**PEP1 (Phosphoenolpyruvate carboxylase 1), Zea mays [P04711]**

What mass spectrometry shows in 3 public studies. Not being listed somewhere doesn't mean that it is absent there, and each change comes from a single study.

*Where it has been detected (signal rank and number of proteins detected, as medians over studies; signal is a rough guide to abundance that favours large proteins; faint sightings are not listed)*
- leaf | no. 130 of 1500 (1 study)
- leaf (Zea mays with Bipolaris maydis) | no. 410 of 680 (1 study)

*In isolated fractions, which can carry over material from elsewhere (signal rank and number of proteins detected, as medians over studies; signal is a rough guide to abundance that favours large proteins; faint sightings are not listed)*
- leaf, depleted of abundant proteins | no. 1 of 2100 (1 study)

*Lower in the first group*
- drought (10 days) vs well-watered, in inbred B73 — RuBisCO-depleted leaf extracts of maize inbred B73 — 2.9× (n=3)
- PEG osmotic stress vs control in tolerant line — leaves of popcorn maize seedlings of the osmotic-tolerant inbred line 1824-2 — 18× (n=3)
- PEG osmotic stress vs control in sensitive line — leaves of popcorn maize seedlings of the osmotic-sensitive inbred line 1877-3 — 31× (n=3)